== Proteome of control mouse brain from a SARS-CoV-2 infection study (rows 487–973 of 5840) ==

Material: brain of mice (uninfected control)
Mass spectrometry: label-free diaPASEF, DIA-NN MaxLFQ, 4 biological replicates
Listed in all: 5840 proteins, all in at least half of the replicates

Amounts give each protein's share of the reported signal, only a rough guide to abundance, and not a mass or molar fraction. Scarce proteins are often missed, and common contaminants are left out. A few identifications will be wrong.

Rank	Gene name	Description	Share (%)
487	Rpl15	Large ribosomal subunit protein eL15	0.04
488	Actr2	Actin-related protein 2	0.04
489	Slc6a6	Sodium- and chloride-dependent taurine transporter	0.04
490	Phb2	Prohibitin-2	0.04
491	Ncald	Neurocalcin-delta	0.04
492	Apoa1	Apolipoprotein A-I	0.039
493	Gnai1	Guanine nucleotide-binding protein G(i) subunit alpha-1	0.039
494	Ndufb10	NADH dehydrogenase [ubiquinone] 1 beta subcomplex subunit 10	0.039
495	C1qbp	Complement component 1 Q subcomponent-binding protein, mitochondrial	0.039
496	Arf5	ADP-ribosylation factor 5	0.039
497	Kcnab2	Voltage-gated potassium channel subunit beta-2	0.039
498	Slc2a3	Solute carrier family 2, facilitated glucose transporter member 3	0.039
499	Gsta4	Glutathione S-transferase A4	0.039
500	Hsph1	Heat shock protein 105 kDa	0.039
501	Ptms	Parathymosin	0.039
502	Cct4	T-complex protein 1 subunit delta	0.039
503	Slc25a11	Mitochondrial 2-oxoglutarate/malate carrier protein	0.039
504	Rab6a/Rab6b	Ras-related protein Rab-6A	0.038
505	Hapln1	Hyaluronan and proteoglycan link protein 1	0.038
506	Cplx1	Complexin-1	0.038
507	Rpsa	Small ribosomal subunit protein uS2	0.038
508	Atp2b4	Plasma membrane calcium-transporting ATPase 4	0.038
509	Acsl6	Long-chain-fatty-acid--CoA ligase 6	0.038
510	Pfkp	ATP-dependent 6-phosphofructokinase, platelet type	0.038
511	Efhd1/Efhd2	EF-hand domain-containing protein D1	0.038
512	Nckap1	Nck-associated protein 1	0.038
513	Gpm6b	Neuronal membrane glycoprotein M6-b	0.038
514	Hprt1	Hypoxanthine-guanine phosphoribosyltransferase	0.037
515	Rap2a	Ras-related protein Rap-2a	0.037
516	Ptpa	Serine/threonine-protein phosphatase 2A activator	0.037
517	Arpc4	Actin-related protein 2/3 complex subunit 4	0.037
518	Asrgl1	Isoaspartyl peptidase/L-asparaginase	0.037
519	Septin6	Septin-6	0.037
520	Ddx5	Probable ATP-dependent RNA helicase DDX5	0.037
521	Opcml	Opioid binding protein/cell adhesion molecule-like	0.037
522	Mpp2	MAGUK p55 subfamily member 2	0.037
523	Rpl10a	Large ribosomal subunit protein uL1	0.037
524	Nudt3	Diphosphoinositol polyphosphate phosphohydrolase 1	0.037
525	Dlg2	Disks large homolog 2	0.037
526	Wdr7	WD repeat-containing protein 7	0.037
527	Nt5c	5'(3')-deoxyribonucleotidase, cytosolic type	0.037
528	Idh2	Isocitrate dehydrogenase [NADP], mitochondrial	0.036
529	Slc8a2	Sodium/calcium exchanger 2	0.036
530	Sccpdh	Saccharopine dehydrogenase-like oxidoreductase	0.036
531	Skp1	S-phase kinase-associated protein 1	0.036
532	Rack1	Small ribosomal subunit protein RACK1	0.036
533	Pcsk1n	ProSAAS	0.036
534	Coro1c	Coronin-1C	0.036
535	Hnrnpa1	Heterogeneous nuclear ribonucleoprotein A1	0.036
536	Rps25	Small ribosomal subunit protein eS25	0.036
537	Aldh6a1	Methylmalonate-semialdehyde/malonate-semialdehyde dehydrogenase [acylating], mitochondrial	0.036
538	Epb41l1	Band 4.1-like protein 1	0.036
539	Cadm3	Cell adhesion molecule 3	0.036
540	Ndufb5	NADH dehydrogenase [ubiquinone] 1 beta subcomplex subunit 5, mitochondrial	0.036
541	Cct6a	T-complex protein 1 subunit zeta	0.036
542	Ppme1	Protein phosphatase methylesterase 1	0.036
543	Rps10	Small ribosomal subunit protein eS10	0.036
544	Uqcrh	Cytochrome b-c1 complex subunit 6, mitochondrial	0.036
545	Sfxn1	Sideroflexin-1	0.036
546	Cct8	T-complex protein 1 subunit theta	0.035
547	Rasal1	RasGAP-activating-like protein 1	0.035
548	Nsfl1c	NSFL1 cofactor p47	0.035
549	Atp5f1d	ATP synthase F(1) complex subunit delta, mitochondrial	0.035
550	Nrgn	Neurogranin	0.035
551	Omg	Oligodendrocyte-myelin glycoprotein	0.035
552	Nrcam	Neuronal cell adhesion molecule	0.035
553	Dpysl3	Dihydropyrimidinase-related protein 3	0.035
554	Hspa4	Heat shock 70 kDa protein 4	0.035
555	Bsn	Protein bassoon	0.034
556	Pitpna	Phosphatidylinositol transfer protein alpha isoform	0.034
557	Acot7	Cytosolic acyl coenzyme A thioester hydrolase	0.034
558	Arpc5l	Actin-related protein 2/3 complex subunit 5-like protein	0.034
559	Afg2b	ATPase family gene 2 protein homolog B	0.034
560	Pip4k2a	Phosphatidylinositol 5-phosphate 4-kinase type-2 alpha	0.034
561	Ppid	Peptidyl-prolyl cis-trans isomerase D	0.034
562	Nipsnap2	Protein NipSnap homolog 2	0.034
563	Lin7c	Protein lin-7 homolog C	0.034
564	Cox7a2	Cytochrome c oxidase subunit 7A2, mitochondrial	0.034
565	Itpa	Inosine triphosphate pyrophosphatase	0.034
566	Srsf1	Serine/arginine-rich splicing factor 1	0.034
567	Baiap2	BAR/IMD domain-containing adapter protein 2	0.034
568	Kcna2	Potassium voltage-gated channel subfamily A member 2	0.034
569	Cep170	Centrosomal protein of 170 kDa	0.034
570	Ywhaq	14-3-3 protein theta	0.034
571	Nptx1	Neuronal pentraxin-1	0.034
572	Cd47	Leukocyte surface antigen CD47	0.033
573	Hnrnpab	Heterogeneous nuclear ribonucleoprotein A/B	0.033
574	Tollip	Toll-interacting protein	0.033
575	Vim	Vimentin	0.033
576	Adap1	ArfGAP with dual PH domains 1	0.033
577	Septin9	Septin-9	0.033
578	Gnb5	Guanine nucleotide-binding protein subunit beta-5	0.033
579	Gmfb	Glia maturation factor beta	0.033
580	Ahcy	Adenosylhomocysteinase	0.033
581	Pfn1	Profilin-1	0.033
582	Abi2	Abl interactor 2	0.033
583	Sfxn5	Sideroflexin-5	0.033
584	Ube2l3	Ubiquitin-conjugating enzyme E2 L3	0.033
585	Hspa4l	Heat shock 70 kDa protein 4L	0.033
586	Ndufv3	NADH dehydrogenase [ubiquinone] flavoprotein 3, mitochondrial	0.033
587	Pcmt1	Protein-L-isoaspartate(D-aspartate) O-methyltransferase	0.033
588	Atp6ap1	V-type proton ATPase subunit S1	0.033
589	Syncrip	Heterogeneous nuclear ribonucleoprotein Q	0.033
590	Nras/Kras/Hras	GTPase NRas	0.033
591	Cct3	T-complex protein 1 subunit gamma	0.032
592	Acadl	Long-chain specific acyl-CoA dehydrogenase, mitochondrial	0.032
593	Ndufa12	NADH dehydrogenase [ubiquinone] 1 alpha subcomplex subunit 12	0.032
594	Cttn	Src substrate cortactin	0.032
595	Crym	Ketimine reductase mu-crystallin	0.032
596	Rpl7	Large ribosomal subunit protein uL30	0.032
597	Mgst3	Glutathione S-transferase 3, mitochondrial	0.032
598	Psd3	PH and SEC7 domain-containing protein 3	0.032
599	Anp32a	Acidic leucine-rich nuclear phosphoprotein 32 family member A	0.032
600	Pgm2l1	Glucose 1,6-bisphosphate synthase	0.032
601	Apoo	MICOS complex subunit Mic26	0.032
602	Atp5f1e	ATP synthase F(1) complex subunit epsilon, mitochondrial	0.032
603	Dnaja2	DnaJ homolog subfamily A member 2	0.032
604	Rps13	Small ribosomal subunit protein uS15	0.032
605	H2az1/H2az2	Histone H2A.Z	0.032
606	Ndufa6	NADH dehydrogenase [ubiquinone] 1 alpha subcomplex subunit 6	0.031
607	Hnrnph1/Hnrnph2	Heterogeneous nuclear ribonucleoprotein H	0.031
608	Cyfip2	Cytoplasmic FMR1-interacting protein 2	0.031
609	Kpnb1	Importin subunit beta-1	0.031
610	Cdk5	Cyclin-dependent kinase 5	0.031
611	Ddah1	N(G),N(G)-dimethylarginine dimethylaminohydrolase 1	0.031
612	Cadm4	Cell adhesion molecule 4	0.031
613	Naxe	NAD(P)H-hydrate epimerase	0.031
614	Pcdh1	Protocadherin 1	0.031
615	Dlg1	Disks large homolog 1	0.031
616	Dpysl4	Dihydropyrimidinase-related protein 4	0.031
617	Esd	S-formylglutathione hydrolase	0.031
618	Ppp1r7	Protein phosphatase 1 regulatory subunit 7	0.031
619	Adh5	Alcohol dehydrogenase class-3	0.031
620	Ptprz1	Receptor-type tyrosine-protein phosphatase zeta	0.031
621	Fsd1	Fibronectin type III and SPRY domain-containing protein 1	0.031
622	Hbb-y	Hemoglobin subunit epsilon-Y2	0.031
623	Diras2	GTP-binding protein Di-Ras2	0.031
624	Capzb	F-actin-capping protein subunit beta	0.031
625	Homer1	Homer protein homolog 1	0.031
626	Snx12	Sorting nexin-12	0.031
627	Vapb	Vesicle-associated membrane protein-associated protein B	0.031
628	Map1lc3a	Microtubule-associated protein 1 light chain 3 alpha	0.031
629	Taldo1	Transaldolase	0.031
630	Ncs1	Neuronal calcium sensor 1	0.03
631	Atp2b3	Calcium-transporting ATPase	0.03
632	Prps1	Ribose-phosphate pyrophosphokinase 1	0.03
633	Gnaq	Guanine nucleotide-binding protein G(q) subunit alpha	0.03
634	Rpl8	Large ribosomal subunit protein uL2	0.03
635	Pip4k2b	Phosphatidylinositol 5-phosphate 4-kinase type-2 beta	0.03
636	Gpd1	Glycerol-3-phosphate dehydrogenase [NAD(+)], cytoplasmic	0.03
637	Tsr2	Pre-rRNA-processing protein TSR2 homolog	0.03
638	Rhog	Rho-related GTP-binding protein RhoG	0.03
639	Cacna2d1	Voltage-dependent calcium channel subunit alpha-2/delta-1	0.03
640	Cap1	Adenylyl cyclase-associated protein 1	0.03
641	Napa	Alpha-soluble NSF attachment protein	0.03
642	Dpysl5	Dihydropyrimidinase-related protein 5	0.03
643	Tomm20	Mitochondrial import receptor subunit TOM20 homolog	0.03
644	Vdac3	Non-selective voltage-gated ion channel VDAC3	0.03
645	Rpl14	Large ribosomal subunit protein eL14	0.03
646	Timm10	Mitochondrial import inner membrane translocase subunit Tim10	0.03
647	Rida	2-iminobutanoate/2-iminopropanoate deaminase	0.03
648	Ndufa8	NADH dehydrogenase [ubiquinone] 1 alpha subcomplex subunit 8	0.03
649	Aldh1l1	Cytosolic 10-formyltetrahydrofolate dehydrogenase	0.03
650	Calb1	Calbindin	0.03
651	Tf	Serotransferrin	0.029
652	Auh	Methylglutaconyl-CoA hydratase, mitochondrial	0.029
653	Myh10	Myosin-10	0.029
654	Gap43	Neuromodulin	0.029
655	Tst	Thiosulfate sulfurtransferase	0.029
656	Gria3	Glutamate receptor 3	0.029
657	Rps21	Small ribosomal subunit protein eS21	0.029
658	Rpl27a	Large ribosomal subunit protein uL15	0.029
659	Pin1	Peptidyl-prolyl cis-trans isomerase NIMA-interacting 1	0.029
660	Psma4	Proteasome subunit alpha type-4	0.029
661	Ddx3y/Ddx3x	ATP-dependent RNA helicase DDX3Y	0.029
662	Psma1	Proteasome subunit alpha type-1	0.029
663	Pa2g4	Proliferation-associated protein 2G4	0.029
664	Anxa7	Annexin A7	0.029
665	Ndufb2	NADH dehydrogenase [ubiquinone] 1 beta subcomplex subunit 2, mitochondrial	0.029
666	Slc6a17	Sodium-dependent neutral amino acid transporter SLC6A17	0.029
667	Pccb	Propionyl-CoA carboxylase beta chain, mitochondrial	0.029
668	Lmnb2	Lamin-B2	0.029
669	Akr1e2	1,5-anhydro-D-fructose reductase	0.029
670	Hnrnpa0	Heterogeneous nuclear ribonucleoprotein A0	0.029
671	Hexb	Beta-hexosaminidase subunit beta	0.029
672	Acsbg1	Long-chain-fatty-acid--CoA ligase ACSBG1	0.029
673	Rpn1	Dolichyl-diphosphooligosaccharide--protein glycosyltransferase subunit 1	0.029
674	Kif2a	Kinesin-like protein KIF2A	0.029
675	Eif4e	Eukaryotic translation initiation factor 4E	0.029
676	Anks1b	Ankyrin repeat and sterile alpha motif domain-containing protein 1B	0.028
677	Csnk2b	Casein kinase II subunit beta	0.028
678	Dpp6	A-type potassium channel modulatory protein DPP6	0.028
679	Actr3	Actin-related protein 3	0.028
680	Ptgr2	Prostaglandin reductase 2	0.028
681	Slc4a7	Sodium bicarbonate cotransporter 3	0.028
682	Rps3	Small ribosomal subunit protein uS3	0.028
683	Atp1b3	Sodium/potassium-transporting ATPase subunit beta-3	0.028
684	Pdcd6	Programmed cell death protein 6	0.028
685	Eps15l1	Epidermal growth factor receptor substrate 15-like 1	0.028
686	Hnrnpul2	Heterogeneous nuclear ribonucleoprotein U-like protein 2	0.028
687	Ppp1r9a	Neurabin I	0.028
688	Pvalb	Parvalbumin alpha	0.028
689	Hnrnpc	Heterogeneous nuclear ribonucleoproteins C1/C2	0.028
690	Psmb1	Proteasome subunit beta type-1	0.028
691	Srcin1	SRC kinase signaling inhibitor 1	0.027
692	Glod4	Glyoxalase domain-containing protein 4	0.027
693	Pdxk	Pyridoxal kinase	0.027
694	Maoa	Amine oxidase [flavin-containing] A	0.027
695	Coro1b	Coronin-1B	0.027
696	Bphl	Serine hydrolase BPHL	0.027
697	Ndufb8	NADH dehydrogenase [ubiquinone] 1 beta subcomplex subunit 8, mitochondrial	0.027
698	Tmod2	Tropomodulin-2	0.027
699	Etfa	Electron transfer flavoprotein subunit alpha, mitochondrial	0.027
700	Rpl17	Large ribosomal subunit protein uL22	0.027
701	Pfkl	ATP-dependent 6-phosphofructokinase, liver type	0.027
702	Tmem11	Transmembrane protein 11, mitochondrial	0.027
703	Epdr1	Mammalian ependymin-related protein 1	0.027
704	Tubal3	Tubulin alpha chain-like 3	0.027
705	Oxr1	Oxidation resistance protein 1	0.027
706	Atp5me	ATP synthase F(0) complex subunit e, mitochondrial	0.027
707	Psat1	Phosphoserine aminotransferase	0.026
708	Adam23	Disintegrin and metalloproteinase domain-containing protein 23	0.026
709	Fasn	Fatty acid synthase	0.026
710	Nceh1	Neutral cholesterol ester hydrolase 1	0.026
711	Pld3	5'-3' exonuclease PLD3	0.026
712	Rps23	Small ribosomal subunit protein uS12	0.026
713	Rab5b	Ras-related protein Rab-5B	0.026
714	Gng3	Guanine nucleotide-binding protein G(I)/G(S)/G(O) subunit gamma-3	0.026
715	Slc44a1	Choline transporter-like protein 1	0.026
716	Cadm1	Cell adhesion molecule 1	0.026
717	Mapre2	Microtubule-associated protein RP/EB family member 2	0.026
718	Gatd1	Glutamine amidotransferase-like class 1 domain-containing protein 1	0.026
719	Rplp2	Large ribosomal subunit protein P2	0.026
720	Erp44	Endoplasmic reticulum resident protein 44	0.026
721	Rpl4	Large ribosomal subunit protein uL4	0.026
722	Opa1	Dynamin-like GTPase OPA1, mitochondrial	0.026
723	Epn1	Epsin-1	0.026
724	Marcks	Myristoylated alanine-rich C-kinase substrate	0.026
725	Spr	Sepiapterin reductase	0.026
726	Slc6a11	Sodium- and chloride-dependent GABA transporter 3	0.026
727	Nptxr	Neuronal pentraxin receptor	0.026
728	Arpc5	Actin-related protein 2/3 complex subunit 5	0.026
729	Ube2m	NEDD8-conjugating enzyme Ubc12	0.025
730	Grk3/Grk2	G protein-coupled receptor kinase 3	0.025
731	Kif21a	Kinesin-like protein KIF21A	0.025
732	Lynx1	Ly-6/neurotoxin-like protein 1	0.025
733	Hnrnpdl	Heterogeneous nuclear ribonucleoprotein D-like	0.025
734	Abi1	Abl interactor 1	0.025
735	Pdhx	Pyruvate dehydrogenase protein X component, mitochondrial	0.025
736	Dars1	Aspartate--tRNA ligase, cytoplasmic	0.025
737	Parp14	Protein mono-ADP-ribosyltransferase PARP14	0.025
738	Gphn	Gephyrin	0.025
739	Eif4b	Eukaryotic translation initiation factor 4B	0.025
740	Reep5	Receptor expression-enhancing protein 5	0.025
741	Rpl5	Large ribosomal subunit protein uL18	0.025
742	Pip4k2c	Phosphatidylinositol 5-phosphate 4-kinase type-2 gamma	0.025
743	Sar1b	Small COPII coat GTPase SAR1B	0.025
744	Etfb	Electron transfer flavoprotein subunit beta	0.025
745	Ppp1cc	Serine/threonine-protein phosphatase PP1-gamma catalytic subunit	0.025
746	Acyp1	Acylphosphatase-1	0.025
747	Rpl13	Large ribosomal subunit protein eL13	0.025
748	Madd	MAP kinase-activating death domain protein	0.025
749	Dctn1	Dynactin subunit 1	0.025
750	Coro2b	Coronin-2B	0.025
751	Ola1	Obg-like ATPase 1	0.025
752	Lmna	Prelamin-A/C	0.025
753	Kif5c	Kinesin heavy chain isoform 5C	0.025
754	Oxsr1	Serine/threonine-protein kinase OSR1	0.024
755	Hepacam	Hepatic and glial cell adhesion molecule	0.024
756	Hadha	Trifunctional enzyme subunit alpha, mitochondrial	0.024
757	Nutf2	Nuclear transport factor 2	0.024
758	Cntnap1	Contactin-associated protein 1	0.024
759	Atp8a1	Phospholipid-transporting ATPase IA	0.024
760	Scrn2	Secernin-2	0.024
761	Hdhd2	Haloacid dehalogenase-like hydrolase domain-containing protein 2	0.024
762	Farsb	Phenylalanine--tRNA ligase beta subunit	0.024
763	Grm2	Metabotropic glutamate receptor 2	0.024
764	Ttc7b	Tetratricopeptide repeat protein 7B	0.024
765	Tmx4	Thioredoxin-related transmembrane protein 4	0.024
766	Wbp2	WW domain-binding protein 2	0.024
767	Csnk2a1	Casein kinase II subunit alpha	0.024
768	Add3	Gamma-adducin	0.024
769	Ncam2	Neural cell adhesion molecule 2	0.024
770	Set	Protein SET	0.024
771	Plpbp	Pyridoxal phosphate homeostasis protein	0.024
772	Gpr37l1	G-protein coupled receptor 37-like 1	0.024
773	Fabp7	Fatty acid-binding protein, brain	0.024
774	Ddx1	ATP-dependent RNA helicase DDX1	0.024
775	Rplp0	Large ribosomal subunit protein uL10	0.024
776	Psmc4	26S proteasome regulatory subunit 6B	0.024
777	Prdx4	Peroxiredoxin-4	0.024
778	Ap3d1	AP-3 complex subunit delta-1	0.024
779	Psmc1	26S proteasome regulatory subunit 4	0.024
780	Ttyh1	Protein tweety homolog 1	0.024
781	Rps15a	Small ribosomal subunit protein uS8	0.024
782	Ttr	Transthyretin	0.024
783	Hdgf	Hepatoma-derived growth factor	0.024
784	Pals2	Protein PALS2	0.024
785	Flot2	Flotillin-2	0.024
786	Ppa2	Inorganic pyrophosphatase 2, mitochondrial	0.024
787	Akr1b1	Aldo-keto reductase family 1 member B1	0.024
788	Pcbp2	Poly(rC)-binding protein 2	0.024
789	Srsf7	Serine/arginine-rich splicing factor 7	0.024
790	Dhx9	ATP-dependent RNA helicase A	0.024
791	Cd200	OX-2 membrane glycoprotein	0.024
792	Ahsa1	Activator of 90 kDa heat shock protein ATPase homolog 1	0.023
793	Pip5k1c	Phosphatidylinositol 4-phosphate 5-kinase type-1 gamma	0.023
794	Myef2	Myelin expression factor 2	0.023
795	Dynll1/Dynll2	Dynein light chain 1, cytoplasmic	0.023
796	Macf1	Microtubule-actin cross-linking factor 1, isoforms 1/2/3/4	0.023
797	Pgm1	Phosphoglucomutase-1	0.023
798	Ndrg4	Protein NDRG4	0.023
799	Aldh1l2/Aldh1l1	Mitochondrial 10-formyltetrahydrofolate dehydrogenase	0.023
800	Tpp2	Tripeptidyl-peptidase 2	0.023
801	Ctnnb1	Catenin beta-1	0.023
802	Dpp10	Inactive dipeptidyl peptidase 10	0.023
803	Kras	GTPase KRas	0.023
804	Hgs	Hepatocyte growth factor-regulated tyrosine kinase substrate	0.023
805	Rhot1	Mitochondrial Rho GTPase 1	0.023
806	Ass1	Argininosuccinate synthase	0.023
807	Numbl	Numb-like protein	0.023
808	Mtch2	Mitochondrial carrier homolog 2	0.023
809	Gnaz	Guanine nucleotide-binding protein G(z) subunit alpha	0.023
810	Zw10	Centromere/kinetochore protein zw10 homolog	0.023
811	Aak1	AP2-associated protein kinase 1	0.023
812	Cask	Peripheral plasma membrane protein CASK	0.023
813	Sugt1	Protein SGT1 homolog	0.023
814	Ndel1	Nuclear distribution protein nudE-like 1	0.023
815	Psma5	Proteasome subunit alpha type-5	0.023
816	Rpl31	Large ribosomal subunit protein eL31	0.023
817	Hspa1b/Hspa1a	Heat shock 70 kDa protein 1B	0.023
818	Alyref	THO complex subunit 4	0.023
819	Vcan	Versican core protein	0.023
820	Khsrp	Far upstream element-binding protein 2	0.023
821	Ppm1a	Protein phosphatase 1A	0.023
822	Cox7c	Cytochrome c oxidase subunit 7C, mitochondrial	0.022
823	Mtarc2	Mitochondrial amidoxime reducing component 2	0.022
824	Slc17a6	Vesicular glutamate transporter 2	0.022
825	Gsn	Gelsolin	0.022
826	Ctsb	Cathepsin B	0.022
827	Prkacb	cAMP-dependent protein kinase catalytic subunit beta	0.022
828	Phyhipl	Phytanoyl-CoA hydroxylase-interacting protein-like	0.022
829	Ndufb11	NADH dehydrogenase [ubiquinone] 1 beta subcomplex subunit 11, mitochondrial	0.022
830	Rtcb	RNA-splicing ligase RtcB homolog	0.022
831	Rps11	Small ribosomal subunit protein uS17	0.022
832	Cnrip1	CB1 cannabinoid receptor-interacting protein 1	0.022
833	Rad23b	UV excision repair protein RAD23 homolog B	0.022
834	Ugp2	UTP--glucose-1-phosphate uridylyltransferase	0.022
835	Ppp3cb	Serine/threonine-protein phosphatase 2B catalytic subunit beta isoform	0.022
836	Ak3	GTP:AMP phosphotransferase AK3, mitochondrial	0.022
837	Tardbp	TAR DNA-binding protein 43	0.022
838	Dync1li1	Cytoplasmic dynein 1 light intermediate chain 1	0.022
839	Ncl	Nucleolin	0.022
840	Lrrc59	Leucine-rich repeat-containing protein 59	0.022
841	Camk2g	Calcium/calmodulin-dependent protein kinase type II subunit gamma	0.022
842	Lxn	Latexin	0.022
843	Aldh7a1	Alpha-aminoadipic semialdehyde dehydrogenase	0.022
844	Rps19	Small ribosomal subunit protein eS19	0.022
845	Ranbp1	Ran-specific GTPase-activating protein	0.022
846	Ndrg3	Protein NDRG3	0.022
847	Idh1	Isocitrate dehydrogenase [NADP] cytoplasmic	0.022
848	Cops3	COP9 signalosome complex subunit 3	0.022
849	Eloc	Elongin-C	0.022
850	Dclk1	Serine/threonine-protein kinase DCLK1	0.022
851	Pcbp1	Poly(rC)-binding protein 1	0.022
852	Dnajc6	Auxilin	0.022
853	Mtco1	Cytochrome c oxidase subunit 1	0.021
854	Fus	RNA-binding protein FUS	0.021
855	Cse1l	Exportin-2	0.021
856	Tmx3	Protein disulfide-isomerase TMX3	0.021
857	Phactr1	Phosphatase and actin regulator 1	0.021
858	Chchd3	MICOS complex subunit Mic19	0.021
859	Yars1	Tyrosine--tRNA ligase, cytoplasmic	0.021
860	Rab1a	Ras-related protein Rab-1A	0.021
861	Psmc6	26S proteasome regulatory subunit 10B	0.021
862	Cyb5a	Cytochrome b5	0.021
863	Grin1	Glutamate receptor ionotropic, NMDA 1	0.021
864	Psma6	Proteasome subunit alpha type-6	0.021
865	Hpcal4	Hippocalcin-like protein 4	0.021
866	Capn2	Calpain-2 catalytic subunit	0.021
867	Crk	Adapter molecule crk	0.021
868	Acaa2	3-ketoacyl-CoA thiolase, mitochondrial	0.021
869	Ak4	Adenylate kinase 4, mitochondrial	0.021
870	Rps28	Small ribosomal subunit protein eS28	0.021
871	Abhd12	Lysophosphatidylserine lipase ABHD12	0.021
872	Pygm	Glycogen phosphorylase, muscle form	0.021
873	Me3	NADP-dependent malic enzyme, mitochondrial	0.021
874	Psmd6	26S proteasome non-ATPase regulatory subunit 6	0.021
875	Blmh	Bleomycin hydrolase	0.021
876	Ndufb1	NADH dehydrogenase [ubiquinone] 1 beta subcomplex subunit 1	0.021
877	Psma2	Proteasome subunit alpha type-2	0.021
878	Ampd2	AMP deaminase 2	0.021
879	Slc7a5	Large neutral amino acids transporter small subunit 1	0.021
880	Hibadh	3-hydroxyisobutyrate dehydrogenase, mitochondrial	0.021
881	Gsto1	Glutathione S-transferase omega-1	0.021
882	Actr3b	Actin-related protein 3B	0.021
883	Dync1i1	Cytoplasmic dynein 1 intermediate chain 1	0.021
884	Inpp4a	Inositol polyphosphate-4-phosphatase type I A	0.021
885	Ndufs6	NADH dehydrogenase [ubiquinone] iron-sulfur protein 6, mitochondrial	0.021
886	Cyb5b	Cytochrome b5 type B	0.021
887	Arl8a/Arl8b	ADP-ribosylation factor-like protein 8A	0.021
888	Ubxn6	UBX domain-containing protein 6	0.021
889	Rps8	Small ribosomal subunit protein eS8	0.021
890	Mobp	Myelin-associated oligodendrocyte basic protein	0.021
891	Enpp6	Glycerophosphocholine cholinephosphodiesterase ENPP6	0.021
892	Fkbp2	Peptidyl-prolyl cis-trans isomerase FKBP2	0.02
893	Rpl38	Large ribosomal subunit protein eL38	0.02
894	Hnrnpl	Heterogeneous nuclear ribonucleoprotein L	0.02
895	Ptges3	Prostaglandin E synthase 3	0.02
896	Nlgn3	Neuroligin-3	0.02
897	Bcas1	Breast carcinoma-amplified sequence 1 homolog	0.02
898	Hpcal1	Hippocalcin-like protein 1	0.02
899	Csde1	Cold shock domain-containing protein E1	0.02
900	Ndrg1	Protein NDRG1	0.02
901	Atic	Bifunctional purine biosynthesis protein ATIC	0.02
902	Ctbp1	C-terminal-binding protein 1	0.02
903	Wars1	Tryptophan--tRNA ligase, cytoplasmic	0.02
904	Hmox2	Heme oxygenase 2	0.02
905	Cd34	Hematopoietic progenitor cell antigen CD34	0.02
906	Grhpr	Glyoxylate reductase/hydroxypyruvate reductase	0.02
907	Cct7	T-complex protein 1 subunit eta	0.02
908	Cryab	Alpha-crystallin B chain	0.02
909	Acta1	Actin, alpha skeletal muscle	0.02
910	Arhgef2	Rho guanine nucleotide exchange factor 2	0.02
911	Eif4a1	Eukaryotic initiation factor 4A-I	0.02
912	Slc30a3	Probable proton-coupled zinc antiporter SLC30A3	0.02
913	Smap1	Stromal membrane-associated protein 1	0.02
914	Ndufb7	NADH dehydrogenase [ubiquinone] 1 beta subcomplex subunit 7	0.02
915	Cndp2	Cytosolic non-specific dipeptidase	0.02
916	Exoc5	Exocyst complex component 5	0.02
917	Scn1b	Sodium channel regulatory subunit beta-1	0.02
918	Cenpv	Centromere protein V	0.02
919	L1cam	Neural cell adhesion molecule L1	0.02
920	Tceal5	Transcription elongation factor A protein-like 5	0.02
921	Wdr37	WD repeat-containing protein 37	0.02
922	Pgd	6-phosphogluconate dehydrogenase, decarboxylating	0.02
923	Psmc2	26S proteasome regulatory subunit 7	0.02
924	Eif3d	Eukaryotic translation initiation factor 3 subunit D	0.02
925	Eif3e	Eukaryotic translation initiation factor 3 subunit E	0.02
926	Opa3	Optic atrophy 3 protein homolog	0.02
927	P4hb	Protein disulfide-isomerase	0.02
928	Ngef	Ephexin-1	0.02
929	Srr	Serine racemase	0.02
930	Iqsec1	IQ motif and SEC7 domain-containing protein 1	0.02
931	Grb2	Growth factor receptor-bound protein 2	0.02
932	Lgals1	Galectin-1	0.02
933	Lonp1	Lon protease homolog, mitochondrial	0.019
934	Rgs7	Regulator of G-protein signaling 7	0.019
935	Mtnd4	NADH-ubiquinone oxidoreductase chain 4	0.019
936	Rpl7a	Large ribosomal subunit protein eL8	0.019
937	Synpo	Synaptopodin	0.019
938	Clu	Clusterin	0.019
939	Dctn3	Dynactin subunit 3	0.019
940	Rpl27	Large ribosomal subunit protein eL27	0.019
941	Slc8a1	Sodium/calcium exchanger 1	0.019
942	Ap1m1	AP-1 complex subunit mu-1	0.019
943	Elob	Elongin-B	0.019
944	Gnas	Guanine nucleotide-binding protein G(s) subunit alpha isoforms XLas	0.019
945	Psmd2	26S proteasome non-ATPase regulatory subunit 2	0.019
946	Septin4	Septin-4	0.019
947	Cds2	Phosphatidate cytidylyltransferase 2	0.019
948	Slc25a23	Mitochondrial adenyl nucleotide antiporter SLC25A23	0.019
949	Ptk2b	Protein-tyrosine kinase 2-beta	0.019
950	Psmb5	Proteasome subunit beta type-5	0.019
951	Aars1	Alanine--tRNA ligase, cytoplasmic	0.019
952	Cnksr2	Connector enhancer of kinase suppressor of ras 2	0.019
953	Gps1	COP9 signalosome complex subunit 1	0.019
954	Gsk3b	Glycogen synthase kinase-3 beta	0.019
955	Rufy3	Protein RUFY3	0.019
956	Rps12	Small ribosomal subunit protein eS12	0.019
957	Snrpb	Small nuclear ribonucleoprotein-associated protein B	0.019
958	Arfgap1	ADP-ribosylation factor GTPase-activating protein 1	0.019
959	Cracdl	Capping protein inhibiting regulator of actin like	0.019
960	Psmc5	26S proteasome regulatory subunit 8	0.019
961	Letm1	Mitochondrial proton/calcium exchanger protein	0.019
962	Eif5	Eukaryotic translation initiation factor 5	0.019
963	Lgi1	Leucine-rich glioma-inactivated protein 1	0.019
964	Atp5mg	ATP synthase F(0) complex subunit g, mitochondrial	0.019
965	Eif1/Eif1b	Eukaryotic translation initiation factor 1	0.019
966	Gprin1	G protein-regulated inducer of neurite outgrowth 1	0.019
967	Cct5	T-complex protein 1 subunit epsilon	0.019
968	Adk	Adenosine kinase	0.019
969	Trim2	Tripartite motif-containing protein 2	0.019
970	Acly	ATP-citrate synthase	0.019
971	Cd81	CD81 antigen	0.019
972	Pmm1	Phosphomannomutase 1	0.019
973	Nrxn1	Neurexin-1	0.019